**Streptomyces coelicolor SCO4417 Acetyltransferase**

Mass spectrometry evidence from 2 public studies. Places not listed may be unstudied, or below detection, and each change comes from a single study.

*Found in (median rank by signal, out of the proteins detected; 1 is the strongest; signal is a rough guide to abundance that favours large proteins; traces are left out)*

- cultured cells: rank 810 of 2000 (1 study)

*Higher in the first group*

- strain 2H1I vs wild type, in Streptomyces coelicolor colonies grown on SFM agar: 1.7× (n=3)
- strain 9H1A vs wild type, in Streptomyces coelicolor colonies grown on SFM agar: 2.9× (n=3)